**Enoyl-CoA hydratase domain containing 2 (ECHDC2) in Canis lupus [A0A5F4BXI2]**

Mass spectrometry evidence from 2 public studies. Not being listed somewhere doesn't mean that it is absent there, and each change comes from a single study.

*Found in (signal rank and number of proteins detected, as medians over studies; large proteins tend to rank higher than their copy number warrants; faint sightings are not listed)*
• mammary tumor	no. 1400 of 2000 (1 study)

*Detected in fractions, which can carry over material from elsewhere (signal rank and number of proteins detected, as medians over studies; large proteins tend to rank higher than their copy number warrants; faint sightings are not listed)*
• distal colon, mucus	no. 660 of 3600 (1 study)
• cecum, mucus	no. 590 of 2700 (1 study)
• proximal colon, mucus	no. 720 of 3200 (1 study)
• jejunum, mucus	no. 780 of 3500 (1 study)
• ileum, mucus	no. 780 of 3100 (1 study)
• duodenum, mucus	no. 840 of 3300 (1 study)